Protein content of wild-type human THP-1 monocytic leukemia cells (1 to 472 of 6146)

THP-1 is a cell line derived from a child with acute monocytic leukemia and is widely used as a model of human monocytes. These wild-type cells were grown in standard serum-containing medium with 0.1% DMSO for six days, as the vehicle control in a study of the ER aminopeptidase ERAP1, and were then lysed whole for proteomics.

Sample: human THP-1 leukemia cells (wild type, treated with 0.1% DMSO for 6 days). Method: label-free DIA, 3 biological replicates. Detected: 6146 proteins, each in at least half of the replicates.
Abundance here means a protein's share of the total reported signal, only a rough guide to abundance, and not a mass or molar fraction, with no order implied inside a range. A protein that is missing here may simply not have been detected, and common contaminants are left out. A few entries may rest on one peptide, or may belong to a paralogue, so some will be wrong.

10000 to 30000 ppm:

| Gene | Description |
| --- | --- |
| ENO1 | Alpha-enolase |
| GAPDH | Glyceraldehyde-3-phosphate dehydrogenase |
| H4C16 |  |

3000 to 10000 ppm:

| Symbol | Name |
| --- | --- |
| ALDOA | Fructose-bisphosphate aldolase A |
| ARHGDIB | Rho GDP-dissociation inhibitor 2 |
| CALR | Calreticulin |
| CAP1 | Adenylyl cyclase-associated protein 1 |
| CES1 | Liver carboxylesterase 1 |
| CFL1 | Cofilin-1 |
| CLIC1 | Chloride intracellular channel protein 1 |
| EEF2 | Elongation factor 2 |
| GPI | Glucose-6-phosphate isomerase |
| H1-5 | Histone H1.5 |
| H2AC21 | Histone H2A type 2-B |
| HMGB1 | High mobility group protein B1 |
| HNRNPA2B1 | Heterogeneous nuclear ribonucleoproteins A2/B1 |
| HNRNPA3 | Heterogeneous nuclear ribonucleoprotein A3 |
| HNRNPH1 | Heterogeneous nuclear ribonucleoprotein H |
| HNRNPK | Heterogeneous nuclear ribonucleoprotein K |
| HNRNPU | Heterogeneous nuclear ribonucleoprotein U |
| HSP90AB1 | Heat shock protein HSP 90-beta |
| HSPA8 | Heat shock cognate 71 kDa protein |
| HSPD1 | 60 kDa heat shock protein, mitochondrial |
| HSPE1 | 10 kDa heat shock protein, mitochondrial |
| LDHA | L-lactate dehydrogenase A chain |
| LDHB | L-lactate dehydrogenase B chain |
| LGALS1 | Galectin-1 |
| NPM1 | Nucleophosmin |
| P4HB | Protein disulfide-isomerase |
| PFN1 | Profilin-1 |
| PKM | Pyruvate kinase PKM |
| PPIB | Peptidyl-prolyl cis-trans isomerase B |
| PTMA | Prothymosin alpha |
| RAC2 | Ras-related C3 botulinum toxin substrate 2 |
| S100A8 | Protein S100-A8 |
| TPI1 | Triosephosphate isomerase |
| TUBB | Tubulin beta chain |
| VIM | Vimentin |

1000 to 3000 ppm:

| Gene | Protein name |
| --- | --- |
| ACLY | ATP-citrate synthase |
| ACTN1 | Alpha-actinin-1 |
| ACTN4 | Alpha-actinin-4 |
| ACTR2 | Actin-related protein 2 |
| ACTR3 | Actin-related protein 3 |
| AHCY | Adenosylhomocysteinase |
| AKR1B1 | Aldo-keto reductase family 1 member B1 |
| ALYREF | THO complex subunit 4 |
| ANP32A | Acidic leucine-rich nuclear phosphoprotein 32 family member A |
| ARHGDIA | Rho GDP-dissociation inhibitor 1 |
| ARPC1B | Actin-related protein 2/3 complex subunit 1B |
| ARPC3 | Actin-related protein 2/3 complex subunit 3 |
| ARPC5 | Actin-related protein 2/3 complex subunit 5 |
| ATP5F1A | ATP synthase F(1) complex subunit alpha, mitochondrial |
| ATP5F1B | ATP synthase F(1) complex subunit beta, mitochondrial |
| ATP5PO | ATP synthase peripheral stalk subunit OSCP, mitochondrial |
| BSG | Basigin |
| CANX | Calnexin |
| CCDC43 | Coiled-coil domain-containing protein 43 |
| CCT2 | T-complex protein 1 subunit beta |
| CCT3 | T-complex protein 1 subunit gamma |
| CCT4 | T-complex protein 1 subunit delta |
| CCT6A | T-complex protein 1 subunit zeta |
| CCT7 | T-complex protein 1 subunit eta |
| CCT8 | T-complex protein 1 subunit theta |
| CDC42 | Cell division control protein 42 homolog |
| COL19A1 | Collagen alpha-1(XIX) chain |
| CORO1A | Coronin-1A |
| COTL1 | Coactosin-like protein |
| CRABP1 | Cellular retinoic acid-binding protein 1 |
| CS | Citrate synthase, mitochondrial |
| DDX27 | Probable ATP-dependent RNA helicase DDX27 |
| DUT | Deoxyuridine 5'-triphosphate nucleotidohydrolase, mitochondrial |
| ECH1 | Delta(3,5)-Delta(2,4)-dienoyl-CoA isomerase, mitochondrial |
| EEF1G | Elongation factor 1-gamma |
| EIF4A1 | Eukaryotic initiation factor 4A-I |
| EIF5A | Eukaryotic translation initiation factor 5A-1 |
| FLNA | Filamin-A |
| FUS | RNA-binding protein FUS |
| GANAB | Neutral alpha-glucosidase AB |
| GBE1 | 1,4-alpha-glucan-branching enzyme |
| GLO1 | Lactoylglutathione lyase |
| HMGA1 | High mobility group protein HMG-I/HMG-Y |
| HMGB2 | High mobility group protein B2 |
| HNRNPC | Heterogeneous nuclear ribonucleoproteins C1/C2 |
| HNRNPM | Heterogeneous nuclear ribonucleoprotein M |
| HSP90AA1 | Heat shock protein HSP 90-alpha |
| HSP90B1 | Endoplasmin |
| HSPA5 | Endoplasmic reticulum chaperone BiP |
| HSPA9 | Stress-70 protein, mitochondrial |
| ILF3 | Interleukin enhancer-binding factor 3 |
| KHSRP | Far upstream element-binding protein 2 |
| LCP1 | Plastin-2 |
| LMNB1 | Lamin-B1 |
| MACROH2A1 | Core histone macro-H2A.1 |
| MATR3 | Matrin-3 |
| MCM4 | DNA replication licensing factor MCM4 |
| MDH1 | Malate dehydrogenase, cytoplasmic |
| MDH2 | Malate dehydrogenase, mitochondrial |
| MSN | Moesin |
| NASP | Nuclear autoantigenic sperm protein |
| NCL | Nucleolin |
| NME1 | Nucleoside diphosphate kinase A |
| NONO | Non-POU domain-containing octamer-binding protein |
| PA2G4 | Proliferation-associated protein 2G4 |
| PAICS | Bifunctional phosphoribosylaminoimidazole carboxylase/phosphoribosylaminoimidazole succinocarboxamide synthetase |
| PARK7 | Parkinson disease protein 7 |
| PDIA3 | Protein disulfide-isomerase A3 |
| PGAM1 | Phosphoglycerate mutase 1 |
| PGD | 6-phosphogluconate dehydrogenase, decarboxylating |
| PGK1 | Phosphoglycerate kinase 1 |
| PHB2 | Prohibitin-2 |
| PHGDH | D-3-phosphoglycerate dehydrogenase |
| PRDX3 | Thioredoxin-dependent peroxide reductase, mitochondrial |
| PSMA5 | Proteasome subunit alpha type-5 |
| PSME2 | Proteasome activator complex subunit 2 |
| PTGES3 | Prostaglandin E synthase 3 |
| RACK1 | Small ribosomal subunit protein RACK1 |
| RBBP4 | Histone-binding protein RBBP4 |
| RBMX | RNA-binding motif protein, X chromosome |
| RPL10A | Large ribosomal subunit protein uL1 |
| RPL13 | Large ribosomal subunit protein eL13 |
| RPL14 | Large ribosomal subunit protein eL14 |
| RPL15 | Large ribosomal subunit protein eL15 |
| RPL17 | Large ribosomal subunit protein uL22 |
| RPL18 | Large ribosomal subunit protein eL18 |
| RPL21 | Large ribosomal subunit protein eL21 |
| RPL22 | Large ribosomal subunit protein eL22 |
| RPL23 | Large ribosomal subunit protein uL14 |
| RPL23A | Large ribosomal subunit protein uL23 |
| RPL27 | Large ribosomal subunit protein eL27 |
| RPL28 | Large ribosomal subunit protein eL28 |
| RPL29 | Large ribosomal subunit protein eL29 |
| RPL3 | Large ribosomal subunit protein uL3 |
| RPL31 | Large ribosomal subunit protein eL31 |
| RPL32 | Large ribosomal subunit protein eL32 |
| RPL34 | Large ribosomal subunit protein eL34 |
| RPL35 | Large ribosomal subunit protein uL29 |
| RPL35A | Large ribosomal subunit protein eL33 |
| RPL36 | Large ribosomal subunit protein eL36 |
| RPL4 | Large ribosomal subunit protein uL4 |
| RPL5 | Large ribosomal subunit protein uL18 |
| RPL6 | Large ribosomal subunit protein eL6 |
| RPL7 | Large ribosomal subunit protein uL30 |
| RPL7A | Large ribosomal subunit protein eL8 |
| RPL8 | Large ribosomal subunit protein uL2 |
| RPL9P9 |  |
| RPS11 | Small ribosomal subunit protein uS17 |
| RPS13 | Small ribosomal subunit protein uS15 |
| RPS14 | Small ribosomal subunit protein uS11 |
| RPS15 | Small ribosomal subunit protein uS19 |
| RPS15A | Small ribosomal subunit protein uS8 |
| RPS16 | Small ribosomal subunit protein uS9 |
| RPS17 | Small ribosomal subunit protein eS17 |
| RPS18 | Small ribosomal subunit protein uS13 |
| RPS19 | Small ribosomal subunit protein eS19 |
| RPS2 | Small ribosomal subunit protein uS5 |
| RPS20 | Small ribosomal subunit protein uS10 |
| RPS21 | Small ribosomal subunit protein eS21 |
| RPS23 | Small ribosomal subunit protein uS12 |
| RPS25 | Small ribosomal subunit protein eS25 |
| RPS3 | Small ribosomal subunit protein uS3 |
| RPS3A | Small ribosomal subunit protein eS1 |
| RPS4X | Small ribosomal subunit protein eS4, X isoform |
| RPS5 | Small ribosomal subunit protein uS7 |
| RPS6 | Small ribosomal subunit protein eS6 |
| RPS7 | Small ribosomal subunit protein eS7 |
| RPS8 | Small ribosomal subunit protein eS8 |
| RPS9 | Small ribosomal subunit protein uS4 |
| S100A11 | Protein S100-A11 |
| S100A4 | Protein S100-A4 |
| S100A9 | Protein S100-A9 |
| SERBP1 | SERPINE1 mRNA-binding protein 1 |
| SFPQ | Splicing factor, proline- and glutamine-rich |
| SH3BGRL | Adapter SH3BGRL |
| SH3BGRL3 | SH3 domain-binding glutamic acid-rich-like protein 3 |
| SLC25A3 | Solute carrier family 25 member 3 |
| SLC25A5 | ADP/ATP translocase 2 |
| SNRPD2 | Small nuclear ribonucleoprotein Sm D2 |
| SPCS3 | Signal peptidase complex subunit 3 |
| SRP9 | Signal recognition particle 9 kDa protein |
| SRSF1 | Serine/arginine-rich splicing factor 1 |
| SRSF7 | Serine/arginine-rich splicing factor 7 |
| STIP1 | Stress-induced-phosphoprotein 1 |
| SUB1 | Activated RNA polymerase II transcriptional coactivator p15 |
| TAGLN2 | Transgelin-2 |
| TALDO1 | Transaldolase |
| TKT | Transketolase |
| TPM3 | Tropomyosin alpha-3 chain |
| TPT1 | Translationally-controlled tumor protein |
| TRIM28 | Transcription intermediary factor 1-beta |
| TUBB4B | Tubulin beta-4B chain |
| TUFM | Elongation factor Tu, mitochondrial |
| VDAC1 | Non-selective voltage-gated ion channel VDAC1 |
| XRCC5 | X-ray repair cross-complementing protein 5 |
| XRCC6 | X-ray repair cross-complementing protein 6 |
| YBX1 | Y-box-binding protein 1 |
| YWHAB | 14-3-3 protein beta/alpha |
| YWHAE | 14-3-3 protein epsilon |
| YWHAG | 14-3-3 protein gamma |
| YWHAZ | 14-3-3 protein zeta/delta |

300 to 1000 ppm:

| Gene | Name |
| --- | --- |
| AARS1 | Alanine--tRNA ligase, cytoplasmic |
| ABCE1 | ATP-binding cassette sub-family E member 1 |
| ACO2 | Aconitate hydratase, mitochondrial |
| ADAR | Double-stranded RNA-specific adenosine deaminase |
| AK2 | Adenylate kinase 2, mitochondrial |
| AKR1A1 | Aldo-keto reductase family 1 member A1 |
| ALDH2 | Aldehyde dehydrogenase, mitochondrial |
| ANP32B | Acidic leucine-rich nuclear phosphoprotein 32 family member B |
| ANXA6 | Annexin A6 |
| ARGLU1 | Arginine and glutamate-rich protein 1 |
| ARPC2 | Actin-related protein 2/3 complex subunit 2 |
| ARPC4 | Actin-related protein 2/3 complex subunit 4 |
| ATIC | Bifunctional purine biosynthesis protein ATIC |
| ATP1B3 | Sodium/potassium-transporting ATPase subunit beta-3 |
| ATP5F1C | ATP synthase F(1) complex subunit gamma, mitochondrial |
| ATP5MG | ATP synthase F(0) complex subunit g, mitochondrial |
| ATP5PB | ATP synthase peripheral stalk subunit b, mitochondrial |
| ATP5PD | ATP synthase peripheral stalk subunit d, mitochondrial |
| BCAP31 | B-cell receptor-associated protein 31 |
| BCLAF1 | Bcl-2-associated transcription factor 1 |
| BUB3 | Mitotic checkpoint protein BUB3 |
| CAND1 | Cullin-associated NEDD8-dissociated protein 1 |
| CAPG | Macrophage-capping protein |
| CAPZA1 | F-actin-capping protein subunit alpha-1 |
| CAPZB | F-actin-capping protein subunit beta |
| CBX3 | Chromobox protein homolog 3 |
| CBX5 | Chromobox protein homolog 5 |
| CCT5 | T-complex protein 1 subunit epsilon |
| CDC37 | Hsp90 co-chaperone Cdc37 |
| CHCHD3 | MICOS complex subunit MIC19 |
| CLTC | Clathrin heavy chain 1 |
| CNBP | CCHC-type zinc finger nucleic acid binding protein |
| CNN2 | Calponin-2 |
| COPA | Coatomer subunit alpha |
| COPB2 | Coatomer subunit beta' |
| COX4I1 | Cytochrome c oxidase subunit 4 isoform 1, mitochondrial |
| COX6C | Cytochrome c oxidase subunit 6C |
| CPSF6 | Cleavage and polyadenylation specificity factor subunit 6 |
| CRIP1 | Cysteine-rich protein 1 |
| CSTB | Cystatin-B |
| CTSB | Cathepsin B |
| CYB5R3 | NADH-cytochrome b5 reductase 3 |
| DARS1 | Aspartate--tRNA ligase, cytoplasmic |
| DBN1 | Drebrin |
| DDX17 | Probable ATP-dependent RNA helicase DDX17 |
| DDX21 | Nucleolar RNA helicase 2 |
| DDX39A | ATP-dependent RNA helicase DDX39A |
| DDX39B | Spliceosome RNA helicase DDX39B |
| DDX5 | Probable ATP-dependent RNA helicase DDX5 |
| DHX9 | ATP-dependent RNA helicase A |
| DLD | Dihydrolipoyl dehydrogenase, mitochondrial |
| DPYSL2 | Dihydropyrimidinase-related protein 2 |
| DTYMK | Thymidylate kinase |
| DYNLL1 | Dynein light chain 1, cytoplasmic |
| EEF1B2 | Elongation factor 1-beta |
| EEF1D | Elongation factor 1-delta |
| EIF2S3 | Eukaryotic translation initiation factor 2 subunit 3 |
| EIF3A | Eukaryotic translation initiation factor 3 subunit A |
| EIF3B | Eukaryotic translation initiation factor 3 subunit B |
| EIF3G | Eukaryotic translation initiation factor 3 subunit G |
| EIF3H | Eukaryotic translation initiation factor 3 subunit H |
| EIF3I | Eukaryotic translation initiation factor 3 subunit I |
| EIF4A2 | Eukaryotic initiation factor 4A-II |
| EIF4A3 | Eukaryotic initiation factor 4A-III |
| EIF4B | Eukaryotic translation initiation factor 4B |
| EIF4E | Eukaryotic translation initiation factor 4E |
| EIF4G1 | Eukaryotic translation initiation factor 4 gamma 1 |
| EIF4H | Eukaryotic translation initiation factor 4H |
| EIF6 | Eukaryotic translation initiation factor 6 |
| ELANE | Neutrophil elastase |
| ELAVL1 | ELAV-like protein 1 |
| EPRS1 | Bifunctional glutamate/proline--tRNA ligase |
| ERP29 | Endoplasmic reticulum resident protein 29 |
| ESYT1 | Extended synaptotagmin-1 |
| EZR | Ezrin |
| FABP5 | Fatty acid-binding protein 5 |
| FASN | Fatty acid synthase |
| FBL | rRNA 2'-O-methyltransferase fibrillarin |
| FEN1 | Flap endonuclease 1 |
| FKBP1A | Peptidyl-prolyl cis-trans isomerase FKBP1A |
| FKBP4 | Peptidyl-prolyl cis-trans isomerase FKBP4 |
| FSCN1 | Fascin |
| GDI2 | Rab GDP dissociation inhibitor beta |
| GLOD4 | Glyoxalase domain-containing protein 4 |
| GLRX3 | Glutaredoxin-3 |
| GMFG | Glia maturation factor gamma |
| GNAI2 | Guanine nucleotide-binding protein G(i) subunit alpha-2 |
| GNB1 | Guanine nucleotide-binding protein G(I)/G(S)/G(T) subunit beta-1 |
| GRB2 | Growth factor receptor-bound protein 2 |
| GSTO1 | Glutathione S-transferase omega-1 |
| H1-0 | Histone H1.0 |
| H2AX | Histone H2AX |
| HADHB | Trifunctional enzyme subunit beta, mitochondrial |
| HCLS1 | Hematopoietic lineage cell-specific protein |
| HINT1 | Adenosine 5'-monophosphoramidase HINT1 |
| HLA-B | HLA class I histocompatibility antigen, B alpha chain |
| HNRNPA1 | Heterogeneous nuclear ribonucleoprotein A1 |
| HNRNPD | Heterogeneous nuclear ribonucleoprotein D0 |
| HNRNPF | Heterogeneous nuclear ribonucleoprotein F |
| HNRNPH2 | Heterogeneous nuclear ribonucleoprotein H2 |
| HNRNPL | Heterogeneous nuclear ribonucleoprotein L |
| HNRNPR | Heterogeneous nuclear ribonucleoprotein R |
| HNRNPUL1 | Heterogeneous nuclear ribonucleoprotein U-like protein 1 |
| HSD17B4 | Peroxisomal multifunctional enzyme type 2 |
| HSPB1 | Heat shock protein beta-1 |
| HSPH1 | Heat shock protein 105 kDa |
| HYOU1 | Hypoxia up-regulated protein 1 |
| IDH2 | Isocitrate dehydrogenase [NADP], mitochondrial |
| ILF2 | Interleukin enhancer-binding factor 2 |
| IMMT | MICOS complex subunit MIC60 |
| IMPDH2 | Inosine-5'-monophosphate dehydrogenase 2 |
| IPO5 | Importin-5 |
| IQGAP1 | Ras GTPase-activating-like protein IQGAP1 |
| ITGB2 | Integrin beta-2 |
| KHDRBS1 | KH domain-containing, RNA-binding, signal transduction-associated protein 1 |
| KPNB1 | Importin subunit beta-1 |
| LAMP1 | Lysosome-associated membrane glycoprotein 1 |
| LONP1 | Lon protease homolog, mitochondrial |
| LRPPRC | Leucine-rich PPR motif-containing protein, mitochondrial |
| MANF | Mesencephalic astrocyte-derived neurotrophic factor |
| MAPRE1 | Microtubule-associated protein RP/EB family member 1 |
| MCM2 | DNA replication licensing factor MCM2 |
| MCM3 | DNA replication licensing factor MCM3 |
| MCM5 | DNA replication licensing factor MCM5 |
| MCM6 | DNA replication licensing factor MCM6 |
| MCM7 | DNA replication licensing factor MCM7 |
| MYDGF | Myeloid-derived growth factor |
| MYH9 | Myosin-9 |
| MYL6 | Myosin light polypeptide 6 |
| MYO1F | Unconventional myosin-If |
| NDUFS2 | NADH dehydrogenase [ubiquinone] iron-sulfur protein 2, mitochondrial |
| NOC3L | Nucleolar complex protein 3 homolog |
| NOP56 | Nucleolar protein 56 |
| NSF | Vesicle-fusing ATPase |
| NSRP1 | Nuclear speckle splicing regulatory protein 1 |
| NUCKS1 | Nuclear ubiquitous casein and cyclin-dependent kinase substrate 1 |
| NUDC | Nuclear migration protein nudC |
| NUDT21 | Cleavage and polyadenylation specificity factor subunit 5 |
| NUP210 | Nuclear pore membrane glycoprotein 210 |
| OLA1 | Obg-like ATPase 1 |
| PABPC1 | Polyadenylate-binding protein 1 |
| PABPC4 | Polyadenylate-binding protein 4 |
| PARP1 | Poly [ADP-ribose] polymerase 1 |
| PCBP1 | Poly(rC)-binding protein 1 |
| PCMT1 | Protein-L-isoaspartate(D-aspartate) O-methyltransferase |
| PCNA | Proliferating cell nuclear antigen |
| PCNP | PEST proteolytic signal-containing nuclear protein |
| PDCD6IP | Programmed cell death 6-interacting protein |
| PDIA4 | Protein disulfide-isomerase A4 |
| PDIA6 | Protein disulfide-isomerase A6 |
| PEBP1 | Phosphatidylethanolamine-binding protein 1 |
| PFKP | ATP-dependent 6-phosphofructokinase, platelet type |
| PHB1 | Prohibitin 1 |
| PLIN3 | Perilipin-3 |
| PLS1 | Plastin-1 |
| PNP | Purine nucleoside phosphorylase |
| PPA2 | Inorganic pyrophosphatase 2, mitochondrial |
| PPP2R1A | Serine/threonine-protein phosphatase 2A 65 kDa regulatory subunit A alpha isoform |
| PRDX2 | Peroxiredoxin-2 |
| PRDX6 | Peroxiredoxin-6 |
| PRKCSH | Glucosidase 2 subunit beta |
| PRKDC | DNA-dependent protein kinase catalytic subunit |
| PRPF19 | Pre-mRNA-processing factor 19 |
| PRTN3 | Myeloblastin |
| PSIP1 | PC4 and SFRS1-interacting protein |
| PSMA1 | Proteasome subunit alpha type-1 |
| PSMA2 | Proteasome subunit alpha type-2 |
| PSMA3 | Proteasome subunit alpha type-3 |
| PSMA6 | Proteasome subunit alpha type-6 |
| PSMB1 | Proteasome subunit beta type-1 |
| PSMB2 | Proteasome subunit beta type-2 |
| PSMB4 | Proteasome subunit beta type-4 |
| PSMB7 | Proteasome subunit beta type-7 |
| PSMB8 | Proteasome subunit beta type-8 |
| PSMD2 | 26S proteasome non-ATPase regulatory subunit 2 |
| PSMD4 | 26S proteasome non-ATPase regulatory subunit 4 |
| PSME1 | Proteasome activator complex subunit 1 |
| PSPC1 | Paraspeckle component 1 |
| PTBP1 | Polypyrimidine tract-binding protein 1 |
| PYGL | Glycogen phosphorylase, liver form |
| RAB10 | Ras-related protein Rab-10 |
| RAB1B | Ras-related protein Rab-1B |
| RAC1 | Ras-related C3 botulinum toxin substrate 1 |
| RALY | RNA-binding protein Raly |
| RAN | GTP-binding nuclear protein Ran |
| RANBP1 | Ran-specific GTPase-activating protein |
| RBM14 | RNA-binding protein 14 |
| RCC2 | Protein RCC2 |
| RHOA | Transforming protein RhoA |
| RPA1 | Replication protein A 70 kDa DNA-binding subunit |
| RPA2 | Replication protein A 32 kDa subunit |
| RPL10 | Large ribosomal subunit protein uL16 |
| RPL11 | Large ribosomal subunit protein uL5 |
| RPL12 | Large ribosomal subunit protein uL11 |
| RPL13A | Large ribosomal subunit protein uL13 |
| RPL18A | Large ribosomal subunit protein eL20 |
| RPL19 | Large ribosomal subunit protein eL19 |
| RPL26 | Large ribosomal subunit protein uL24 |
| RPL27A | Large ribosomal subunit protein uL15 |
| RPL30 | Large ribosomal subunit protein eL30 |
| RPL37A | Large ribosomal subunit protein eL43 |
| RPL38 | Large ribosomal subunit protein eL38 |
| RPN1 | Dolichyl-diphosphooligosaccharide--protein glycosyltransferase subunit 1 |
| RPN2 | Dolichyl-diphosphooligosaccharide--protein glycosyltransferase subunit 2 |
| RPS10 | Small ribosomal subunit protein eS10 |
| RPS24 | Small ribosomal subunit protein eS24 |
| RPS28 | Small ribosomal subunit protein eS28 |
| RPS29 | Small ribosomal subunit protein uS14 |
| RTN3 | Reticulon-3 |
| RTN4 | Reticulon-4 |
| RUVBL2 | RuvB-like 2 |
| SCAMP2 | Secretory carrier-associated membrane protein 2 |
| SCP2 | Sterol carrier protein 2 |
| SDHA | Succinate dehydrogenase [ubiquinone] flavoprotein subunit, mitochondrial |
| SEC61A1 | Protein transport protein Sec61 subunit alpha isoform 1 |
| SEC61B | Protein transport protein Sec61 subunit beta |
| SERPINB1 | Leukocyte elastase inhibitor |
| SF1 | Splicing factor 1 |
| SF3A1 | Splicing factor 3A subunit 1 |
| SF3A3 | Splicing factor 3A subunit 3 |
| SHMT2 | Serine hydroxymethyltransferase, mitochondrial |
| SLC16A3 | Monocarboxylate transporter 4 |
| SLC25A11 | Mitochondrial 2-oxoglutarate/malate carrier protein |
| SLIRP | SRA stem-loop-interacting RNA-binding protein, mitochondrial |
| SND1 | Staphylococcal nuclease domain-containing protein 1 |
| SNRPA | U1 small nuclear ribonucleoprotein A |
| SNRPA1 | U2 small nuclear ribonucleoprotein A' |
| SNRPF | Small nuclear ribonucleoprotein F |
| SNU13 | NHP2-like protein 1 |
| SNX3 | Sorting nexin-3 |
| SRP14 | Signal recognition particle 14 kDa protein |
| SRSF2 | Serine/arginine-rich splicing factor 2 |
| SRSF3 | Serine/arginine-rich splicing factor 3 |
| SRSF6 | Serine/arginine-rich splicing factor 6 |
| SSB | Lupus La protein |
| STMN1 | Stathmin |
| STMN2 | Stathmin-2 |
| SUMO2 | Small ubiquitin-related modifier 2 |
| SUPT16H | FACT complex subunit SPT16 |
| SYNCRIP | Heterogeneous nuclear ribonucleoprotein Q |
| TAF15 | TATA-binding protein-associated factor 2N |
| TARDBP | TAR DNA-binding protein 43 |
| TARS1 | Threonine--tRNA ligase 1, cytoplasmic |
| TBCA | Tubulin-specific chaperone A |
| TCP1 | T-complex protein 1 subunit alpha |
| TECR | Very-long-chain enoyl-CoA reductase |
| THOC3 | THO complex subunit 3 |
| TLN1 | Talin-1 |
| TMA7 | Translation machinery-associated protein 7 |
| TMED2 | Transmembrane emp24 domain-containing protein 2 |
| TMPO |  |
| TOMM40 | Mitochondrial import receptor subunit TOM40 homolog |
| TOP1 | DNA topoisomerase 1 |
| TPD52L2 | Tumor protein D54 |
| TRA2B | Transformer-2 protein homolog beta |
| U2AF1 | Splicing factor U2AF 35 kDa subunit |
| U2AF2 | Splicing factor U2AF 65 kDa subunit |
| UBE2M | NEDD8-conjugating enzyme Ubc12 |
| UBL5 | Ubiquitin-like protein 5 |
| UGGT1 | UDP-glucose:glycoprotein glucosyltransferase 1 |
| UQCRC2 | Cytochrome b-c1 complex subunit 2, mitochondrial |
| USP10 | Ubiquitin carboxyl-terminal hydrolase 10 |
| VAMP8 | Vesicle-associated membrane protein 8 |
| VAPA | Vesicle-associated membrane protein-associated protein A |
| VCP | Transitional endoplasmic reticulum ATPase |
| VDAC2 | Non-selective voltage-gated ion channel VDAC2 |
| VTA1 | Vacuolar protein sorting-associated protein VTA1 homolog |
| WARS1 | Tryptophan--tRNA ligase, cytoplasmic |
| WDR1 | WD repeat-containing protein 1 |
| WDR17 | WD repeat-containing protein 17 |
| YWHAH | 14-3-3 protein eta |
| YWHAQ | 14-3-3 protein theta |
| ZMPSTE24 | CAAX prenyl protease 1 homolog |

The most abundant proteins are typical of a fast-growing cell: histones, glycolytic enzymes such as GAPDH, enolase and pyruvate kinase, and chaperones such as HSP90 and calreticulin. Myeloid features are also visible, including the calprotectin subunits S100A8 and S100A9, the hematopoietic Rho regulators ARHGDIB and RAC2, and carboxylesterase CES1, which monocytes and macrophages express.